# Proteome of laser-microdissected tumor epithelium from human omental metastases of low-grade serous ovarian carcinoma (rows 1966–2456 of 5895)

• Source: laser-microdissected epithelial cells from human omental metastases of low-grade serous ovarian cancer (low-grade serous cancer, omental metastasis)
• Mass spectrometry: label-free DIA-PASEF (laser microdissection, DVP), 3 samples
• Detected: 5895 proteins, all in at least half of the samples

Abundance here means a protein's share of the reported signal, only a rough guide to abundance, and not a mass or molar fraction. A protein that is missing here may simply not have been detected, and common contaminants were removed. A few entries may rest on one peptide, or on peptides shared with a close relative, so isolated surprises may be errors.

1966. PLCH1 | 61 ppm
1967. PDLIM5 | 61 ppm
1968. TMEM201 | 61 ppm
1969. PAK2 | 61 ppm
1970. CUL1 | 61 ppm
1971. SYMPK | 61 ppm
1972. PPT1 | 61 ppm
1973. IL4I1 | 61 ppm
1974. RASAL1 | 61 ppm
1975. AUH | 61 ppm
1976. RGS5 | 61 ppm
1977. CRKL | 61 ppm
1978. MIX23 | 61 ppm
1979. PROM2 | 61 ppm
1980. XRCC1 | 61 ppm
1981. CNPY2 | 61 ppm
1982. TMEM126A | 61 ppm
1983. CPOX | 61 ppm
1984. MCCC1 | 61 ppm
1985. CMTM4 | 60 ppm
1986. ATL3 | 60 ppm
1987. PRKCD | 60 ppm
1988. CSTF3 | 60 ppm
1989. RDH13 | 60 ppm
1990. YARS2 | 60 ppm
1991. NUP133 | 60 ppm
1992. STAMBP | 60 ppm
1993. SURF6 | 60 ppm
1994. NBN | 60 ppm
1995. STAT1 | 60 ppm
1996. SUPT6H | 60 ppm
1997. LEMD3 | 60 ppm
1998. MYH11 | 60 ppm
1999. TBL3 | 60 ppm
2000. PALLD | 60 ppm
2001. RPS15 | 60 ppm
2002. DDX19A | 60 ppm
2003. LRPAP1 | 60 ppm
2004. PMM2 | 60 ppm
2005. ARL8A | 60 ppm
2006. AP3B1 | 60 ppm
2007. CADM1 | 59 ppm
2008. MBD2 | 59 ppm
2009. RNF213 | 59 ppm
2010. PRP4K | 59 ppm
2011. MRPL17 | 59 ppm
2012. LDHAL6B | 59 ppm
2013. GNPDA1 | 59 ppm
2014. ZRANB3 | 59 ppm
2015. COL4A1 | 59 ppm
2016. MFAP1 | 59 ppm
2017. SEC16A | 59 ppm
2018. SPCS1 | 59 ppm
2019. LSM7 | 59 ppm
2020. POLR2K | 59 ppm
2021. PTPN23 | 59 ppm
2022. ARFGAP2 | 59 ppm
2023. DDX52 | 59 ppm
2024. EDC4 | 59 ppm
2025. PHIP | 59 ppm
2026. MAD1L1 | 59 ppm
2027. STIM1 | 59 ppm
2028. DNAJC10 | 59 ppm
2029. PITPNA | 59 ppm
2030. RIC8B | 59 ppm, detected in 2 of 3
2031. CHMP1B | 59 ppm
2032. RRM2B | 59 ppm
2033. SMARCE1 | 58 ppm
2034. CBX1 | 58 ppm
2035. HSPA4L | 58 ppm
2036. PPHLN1 | 58 ppm
2037. LRRFIP1 | 58 ppm
2038. HLA-DPB1 | 58 ppm
2039. PCP4 | 58 ppm, detected in 2 of 3
2040. ALDH4A1 | 58 ppm
2041. UBLCP1 | 58 ppm
2042. NELFB | 58 ppm
2043. GTF3C2 | 58 ppm
2044. RPA3 | 58 ppm
2045. PTPRA | 58 ppm
2046. TNS1 | 58 ppm
2047. WBP2 | 58 ppm
2048. EIF2B3 | 58 ppm
2049. HMG20A | 58 ppm
2050. TMEM11 | 58 ppm
2051. UBA6 | 58 ppm
2052. TWF2 | 58 ppm
2053. CARM1 | 58 ppm
2054. IL18 | 58 ppm
2055. CYB5A | 58 ppm
2056. C11orf68 | 58 ppm
2057. PRR15 | 58 ppm
2058. ACTA1 | 58 ppm
2059. CARS2 | 57 ppm
2060. ANPEP | 57 ppm
2061. ITIH2 | 57 ppm
2062. RIC8A | 57 ppm
2063. SHARPIN | 57 ppm
2064. NXN | 57 ppm
2065. POSTN | 57 ppm
2066. ARPC1A | 57 ppm
2067. EIF3J | 57 ppm
2068. HID1 | 57 ppm
2069. RBM42 | 57 ppm
2070. SPCS2 | 57 ppm
2071. PWP2 | 57 ppm
2072. EXOC4 | 57 ppm
2073. EDF1 | 57 ppm
2074. HEXD | 57 ppm, detected in 2 of 3
2075. ASH2L | 57 ppm
2076. THYN1 | 57 ppm
2077. RBM15 | 57 ppm
2078. SYNJ2BP | 57 ppm
2079. MRPL37 | 57 ppm
2080. MAP1B | 57 ppm
2081. AGL | 57 ppm
2082. TUBB2A | 57 ppm
2083. ANKFY1 | 57 ppm
2084. STAT3 | 57 ppm
2085. MFSD10 | 57 ppm
2086. CAPRIN1 | 57 ppm
2087. NELFCD | 57 ppm
2088. ITGA6 | 57 ppm
2089. DCAKD | 56 ppm
2090. BRD4 | 56 ppm
2091. AGFG1 | 56 ppm
2092. DPP4 | 56 ppm, detected in 2 of 3
2093. XPOT | 56 ppm
2094. ZNF326 | 56 ppm
2095. MYBPC1 | 56 ppm
2096. RAB4A | 56 ppm
2097. SRPRB | 56 ppm
2098. AP1M1 | 56 ppm
2099. STRAP | 56 ppm
2100. LLGL2 | 56 ppm
2101. UFD1 | 56 ppm
2102. MYO5B | 56 ppm
2103. GBE1 | 56 ppm
2104. ATP6V1G1 | 56 ppm
2105. MAVS | 56 ppm
2106. DPYSL4 | 56 ppm
2107. MECR | 56 ppm
2108. SERPINB5 | 56 ppm
2109. RPS29 | 56 ppm
2110. SCFD1 | 56 ppm
2111. GSDMD | 56 ppm
2112. RPRD1A | 56 ppm
2113. HMGCL | 56 ppm
2114. ATP6AP1 | 55 ppm
2115. ZBTB20 | 55 ppm
2116. QTRT1 | 55 ppm
2117. EARS2 | 55 ppm
2118. MCAT | 55 ppm
2119. HSPA1L | 55 ppm
2120. ZC3H18 | 55 ppm
2121. CFAP20 | 55 ppm
2122. GPX8 | 55 ppm
2123. IGHM | 55 ppm
2124. RBBP5 | 55 ppm
2125. EPCAM | 55 ppm
2126. NDUFB5 | 55 ppm
2127. SRSF5 | 55 ppm
2128. DCN | 55 ppm
2129. ENAH | 55 ppm
2130. AIDA | 55 ppm
2131. NDUFA6 | 55 ppm
2132. YKT6 | 55 ppm
2133. APOH | 55 ppm
2134. MRPL58 | 55 ppm
2135. POLR1C | 55 ppm
2136. RPS27L | 55 ppm
2137. NT5C | 55 ppm
2138. ADNP | 55 ppm
2139. AP1S1 | 54 ppm
2140. RTN1 | 54 ppm
2141. ASL | 54 ppm
2142. TPT1 | 54 ppm
2143. PRKAR1A | 54 ppm
2144. SUPT5H | 54 ppm
2145. H2AC4/H2AC25/H2AC6 | 54 ppm
2146. TCEAL4 | 54 ppm
2147. PPOX | 54 ppm
2148. DHX30 | 54 ppm
2149. UTP3 | 54 ppm
2150. ATP13A1 | 54 ppm
2151. RUFY1 | 54 ppm
2152. FTL | 54 ppm
2153. APIP | 54 ppm
2154. TBC1D15 | 54 ppm
2155. NUP50 | 54 ppm
2156. MACF1 | 54 ppm
2157. NFKB1 | 54 ppm
2158. SELENOF | 54 ppm
2159. PTGES | 54 ppm
2160. A1BG | 54 ppm
2161. PNKP | 54 ppm
2162. LIG3 | 54 ppm
2163. FXYD1 | 54 ppm
2164. TYMP | 54 ppm
2165. SEPHS2 | 54 ppm
2166. PON2 | 54 ppm
2167. GUSB | 54 ppm
2168. KDM5A | 53 ppm
2169. PACS1 | 53 ppm
2170. HMGB3 | 53 ppm
2171. ACO1 | 53 ppm
2172. MOB1B/MOB1A | 53 ppm
2173. TAP2 | 53 ppm
2174. MAP2K6 | 53 ppm
2175. CCDC127 | 53 ppm
2176. COPE | 53 ppm
2177. HDGFL3 | 53 ppm
2178. WASH3P/WASH2P | 53 ppm
2179. SORBS3 | 53 ppm
2180. RAB8B | 53 ppm
2181. BABAM1 | 53 ppm
2182. UMPS | 53 ppm
2183. CCS | 53 ppm
2184. COQ9 | 53 ppm
2185. PYGL | 53 ppm
2186. COG5 | 53 ppm
2187. ATP5MJ | 53 ppm
2188. APOE | 52 ppm
2189. LSM1 | 52 ppm
2190. SIN3A | 52 ppm
2191. TMEM97 | 52 ppm
2192. KCTD16 | 52 ppm
2193. TMEM245 | 52 ppm
2194. GOLGB1 | 52 ppm
2195. STAU1 | 52 ppm
2196. EIF1AY/EIF1AX | 52 ppm
2197. FAHD2A | 52 ppm
2198. PFDN2 | 52 ppm
2199. NUDT16L1 | 52 ppm
2200. ENSA | 52 ppm
2201. NUP153 | 52 ppm
2202. PSMB10 | 52 ppm
2203. ASMTL | 52 ppm
2204. PPM1G | 52 ppm
2205. MAP2K3 | 52 ppm
2206. PPP1CC | 52 ppm
2207. OGFR | 52 ppm
2208. AIMP2 | 52 ppm
2209. NMT1 | 52 ppm
2210. CDC73 | 52 ppm
2211. IMP4 | 52 ppm
2212. TMEM230 | 52 ppm
2213. ACSL3 | 52 ppm
2214. OPA3 | 52 ppm
2215. POU5F1 | 52 ppm
2216. NLRX1 | 52 ppm
2217. COLGALT1 | 52 ppm
2218. RABGGTA | 52 ppm
2219. PCIF1 | 51 ppm
2220. GFAP | 51 ppm
2221. MTARC2 | 51 ppm
2222. PGK2 | 51 ppm
2223. RTF1 | 51 ppm
2224. RAD23A | 51 ppm
2225. CCDC90B | 51 ppm
2226. PLOD3 | 51 ppm
2227. ORMDL3/ORMDL1 | 51 ppm
2228. ANP32E | 51 ppm
2229. KIF2A | 51 ppm
2230. ABHD10 | 51 ppm
2231. PDHX | 51 ppm
2232. APPL1 | 51 ppm
2233. MRPS23 | 51 ppm
2234. PPIL1 | 51 ppm
2235. PYCR3 | 51 ppm
2236. GTF2F2 | 51 ppm
2237. TMEM123 | 51 ppm
2238. MGST3 | 51 ppm
2239. CHMP3 | 51 ppm
2240. DBNL | 51 ppm
2241. COG4 | 51 ppm
2242. TRUB1 | 51 ppm
2243. GLRX3 | 51 ppm
2244. DBN1 | 51 ppm
2245. DDX24 | 51 ppm
2246. CDC42BPB | 51 ppm
2247. YAP1 | 51 ppm
2248. C8orf33 | 50 ppm
2249. YARS1 | 50 ppm
2250. PMPCA | 50 ppm
2251. RAP2B | 50 ppm
2252. TRMT1 | 50 ppm
2253. FLYWCH2 | 50 ppm
2254. COX7B | 50 ppm
2255. CHAMP1 | 50 ppm
2256. EIF2B1 | 50 ppm
2257. MAGED2 | 50 ppm
2258. ERAP1 | 50 ppm
2259. CLEC11A | 50 ppm
2260. STXBP3 | 50 ppm
2261. CARHSP1 | 50 ppm
2262. PRPS2 | 50 ppm
2263. UROD | 50 ppm
2264. ARMC10 | 50 ppm
2265. PGM2L1 | 50 ppm
2266. STXBP2 | 50 ppm
2267. UCHL3 | 50 ppm
2268. CAMK2D | 50 ppm
2269. BOLA2 | 50 ppm
2270. POLR2C | 50 ppm
2271. TTC7B | 50 ppm
2272. ABAT | 50 ppm
2273. EPS15L1 | 50 ppm
2274. FAF1 | 50 ppm
2275. ANKS1B | 50 ppm, detected in 2 of 3
2276. NT5E | 49 ppm
2277. TRIM22 | 49 ppm
2278. VPS4A | 49 ppm
2279. CROCC2 | 49 ppm
2280. PREB | 49 ppm
2281. NDFIP1 | 49 ppm
2282. CFAP91 | 49 ppm
2283. LARP7 | 49 ppm
2284. HIBADH | 49 ppm
2285. TRIP6 | 49 ppm
2286. PFAS | 49 ppm
2287. RCOR3 | 49 ppm
2288. CORO6 | 49 ppm
2289. TM7SF2 | 49 ppm
2290. POTEF | 49 ppm
2291. MTAP | 49 ppm, detected in 2 of 3
2292. RPL37A | 49 ppm
2293. TCEAL3 | 49 ppm
2294. RMDN3 | 49 ppm
2295. MARS1 | 49 ppm
2296. IFT70B | 49 ppm
2297. BACC1 | 49 ppm
2298. SUN1 | 49 ppm
2299. CILP | 49 ppm
2300. SCAMP2 | 49 ppm
2301. MRPS16 | 49 ppm
2302. ZMPSTE24 | 48 ppm
2303. EIF5B | 48 ppm
2304. GMPPA | 48 ppm
2305. SFXN2 | 48 ppm
2306. ERF | 48 ppm
2307. HINT2 | 48 ppm
2308. DDX50 | 48 ppm
2309. CDK11B | 48 ppm
2310. NUP54 | 48 ppm
2311. ST14 | 48 ppm
2312. IRGQ | 48 ppm
2313. MRI1 | 48 ppm
2314. PPAT | 48 ppm
2315. ATP6V0A1 | 48 ppm
2316. MORF4L2 | 48 ppm
2317. ABCD3 | 48 ppm
2318. SPTBN4 | 48 ppm
2319. ABHD12 | 48 ppm
2320. PFDN5 | 48 ppm
2321. CUL4A | 48 ppm
2322. NDUFB9 | 48 ppm
2323. WDR46 | 48 ppm
2324. NFIA | 48 ppm
2325. RRP1B | 48 ppm
2326. FNTA | 48 ppm
2327. GOPC | 48 ppm
2328. RPL7L1 | 48 ppm
2329. NUP85 | 47 ppm
2330. IRF6 | 47 ppm, detected in 2 of 3
2331. TMEM30B | 47 ppm
2332. INPP5F | 47 ppm
2333. FMR1 | 47 ppm
2334. PLSCR3 | 47 ppm
2335. CXADR | 47 ppm
2336. ENO2 | 47 ppm
2337. PRKAG1 | 47 ppm
2338. PTGR1 | 47 ppm
2339. PDPR | 47 ppm
2340. CAB39 | 47 ppm
2341. REXO2 | 47 ppm
2342. PTGES2 | 47 ppm
2343. ERG28 | 47 ppm
2344. INTS1 | 47 ppm
2345. SKIC3 | 47 ppm
2346. DERL1 | 47 ppm
2347. SRC | 47 ppm
2348. MRPL19 | 47 ppm
2349. PARD6B | 47 ppm
2350. NGDN | 47 ppm
2351. SLC67A1 | 47 ppm
2352. MRPS26 | 47 ppm
2353. CTNNA2 | 47 ppm
2354. CSK | 47 ppm
2355. NUDCD3 | 47 ppm
2356. EHD2 | 47 ppm
2357. DYNC1LI2 | 47 ppm
2358. PMPCB | 47 ppm
2359. NACC1 | 47 ppm
2360. RIDA | 47 ppm
2361. RFC4 | 47 ppm
2362. SYNE3 | 47 ppm
2363. MTX2 | 47 ppm
2364. CPAP | 46 ppm, detected in 2 of 3
2365. ERGIC3 | 46 ppm
2366. ROCK2 | 46 ppm
2367. ZC3H14 | 46 ppm
2368. ITGAV | 46 ppm
2369. RNF40 | 46 ppm
2370. TOM1 | 46 ppm
2371. DNPH1 | 46 ppm
2372. LTBP2 | 46 ppm
2373. CBR4 | 46 ppm
2374. RAB3GAP2 | 46 ppm
2375. LRP1 | 46 ppm
2376. TTC1 | 46 ppm
2377. LRATD2 | 46 ppm
2378. ALKBH5 | 46 ppm
2379. FUNDC2 | 46 ppm
2380. CNOT1 | 46 ppm
2381. SMARCB1 | 46 ppm
2382. NOP53 | 46 ppm
2383. DIS3 | 46 ppm
2384. NFIB | 46 ppm
2385. MGMT | 46 ppm
2386. VWA8 | 46 ppm
2387. SEC63 | 46 ppm
2388. TFRC | 46 ppm
2389. LCLAT1 | 46 ppm
2390. AGK | 46 ppm
2391. MSH6 | 46 ppm
2392. RBM12B | 46 ppm
2393. MPG | 46 ppm
2394. CD1D | 46 ppm
2395. SNX27 | 46 ppm
2396. CDK5RAP3 | 46 ppm
2397. AZGP1 | 46 ppm
2398. SAP30BP | 46 ppm
2399. ABHD16A | 46 ppm
2400. CHMP1A | 45 ppm
2401. XPNPEP1 | 45 ppm
2402. CCDC175 | 45 ppm, detected in 2 of 3
2403. WNK1 | 45 ppm
2404. MAD2L1 | 45 ppm
2405. MRPL9 | 45 ppm
2406. TMX2 | 45 ppm
2407. SCD5 | 45 ppm
2408. PHF14 | 45 ppm
2409. COMMD2 | 45 ppm
2410. S100A16 | 45 ppm
2411. RABL6 | 45 ppm
2412. RUFY2 | 45 ppm
2413. UBR4 | 45 ppm
2414. CCDC22 | 45 ppm
2415. STUB1 | 45 ppm
2416. ERO1A | 45 ppm
2417. GNG5 | 45 ppm
2418. MRPL44 | 45 ppm
2419. TEAD1 | 45 ppm
2420. LSM14A | 45 ppm
2421. ZC2HC1A | 45 ppm
2422. DDR1 | 45 ppm
2423. TJP2 | 45 ppm
2424. PLEKHA6 | 45 ppm
2425. KGD4 | 45 ppm
2426. CHMP4B | 45 ppm
2427. NCOR2 | 45 ppm
2428. TEX10 | 45 ppm
2429. MRPS22 | 45 ppm
2430. LAMTOR4 | 45 ppm
2431. NLN | 45 ppm
2432. CTSC | 45 ppm
2433. SAFB2 | 45 ppm
2434. ATP6V1D | 44 ppm
2435. ELMO3 | 44 ppm
2436. NARS2 | 44 ppm
2437. MEMO1 | 44 ppm
2438. RABAC1 | 44 ppm
2439. AKR1C3 | 44 ppm
2440. INO80 | 44 ppm
2441. LRRC75A | 44 ppm, detected in 2 of 3
2442. COL8A1 | 44 ppm
2443. MMS19 | 44 ppm
2444. TCIRG1 | 44 ppm
2445. SCO2 | 44 ppm
2446. GTF3C1 | 44 ppm
2447. SNX5 | 44 ppm
2448. CTR9 | 44 ppm
2449. OSBPL8 | 44 ppm
2450. PITHD1 | 44 ppm
2451. EIF4G2 | 44 ppm
2452. LAS1L | 44 ppm
2453. ZNF579 | 44 ppm
2454. GPX4 | 44 ppm
2455. EI24 | 44 ppm
2456. ETFDH | 44 ppm